# 3-O-Feruloylquinic acid

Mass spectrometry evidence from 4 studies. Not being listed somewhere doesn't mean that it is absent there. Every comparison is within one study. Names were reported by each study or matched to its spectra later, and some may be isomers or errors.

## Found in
  plant tissue (Aconitum carmichaelii)	1 study
  plant tissue (Amorpha fruticosa)	1 study
  plant tissue (Astragalus membranaceus)	1 study
  plant tissue (Bergenia purpurascens)	1 study
  plant tissue (Broussonetia papyrifera)	1 study
  plant tissue (Calystegia hederacea)	1 study
  multiple tissues (Canna indica)	1 study
  plant tissue (Clematis chinensis)	1 study
  plant tissue (Coffea arabica)	1 study
  plant tissue (Coptis chinensis)	1 study
  mixed tissues (Crataegus pinnatifida)	1 study
  plant tissue (Dioscorea bulbifera)	1 study
  plant tissue (Forsythia viridissima)	1 study
  plant tissue (Gardenia jasminoides)	1 study
  plant tissue (Hypericum longistylum)	1 study
  plant tissue (Ilex latifolia)	1 study
  plant tissue (Juncus setchuensis)	1 study
  plant tissue (Kadsura longipedunculata)	1 study
  whole plant (Leonurus japonicus)	1 study
  plant tissue (Lycium chinense)	1 study
  plant tissue (Nerium oleander)	1 study
  several tissues (Nyssa sinensis)	1 study
  leaf (Oryza sativa)	1 study
  plant tissue (Phyllostachys edulis)	1 study
  plant tissue (Platycodon grandiflorus)	1 study
  plant tissue (Prunus persica)	1 study
  plant tissue (Rosa multiflora)	1 study
  plant tissue (Salix chienii)	1 study
  plant tissue (Schisandra chinensis)	1 study
  several tissues (Solidago canadensis)	1 study
  plant tissue (Stemona japonica)	1 study
  several tissues (Triticum aestivum)	1 study
  grain (Triticum aestivum)	1 study
  kernel (Zea mays)	1 study
  several tissues (Zea mays)	1 study